MOB kinase activator 1B (MOB1B) in Bos taurus [A0A3Q1MBK1]

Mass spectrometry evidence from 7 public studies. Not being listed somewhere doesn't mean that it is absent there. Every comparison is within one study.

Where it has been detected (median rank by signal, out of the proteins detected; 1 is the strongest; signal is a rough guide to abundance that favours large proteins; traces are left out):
- granulosa cells  rank 1200 of 4100 (1 study)
- submandibular gland  rank 1000 of 3100 (1 study)
- peripheral blood lymphocytes  rank 1100 of 1900 (1 study)
- rumen epithelium  rank 1600 of 3000 (1 study)
- MDBK cells (Bos taurus with Caprine alphaherpesvirus 1)  rank 1700 of 3100 (1 study)
- MDBK cells  rank 1800 of 3100 (1 study)
- arcuate nucleus  rank 2500 of 4300 (1 study)

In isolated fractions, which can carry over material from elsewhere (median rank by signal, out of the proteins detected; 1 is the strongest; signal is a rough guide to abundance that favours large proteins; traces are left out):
- lens cortex, insoluble fraction  rank 360 of 1200 (1 study)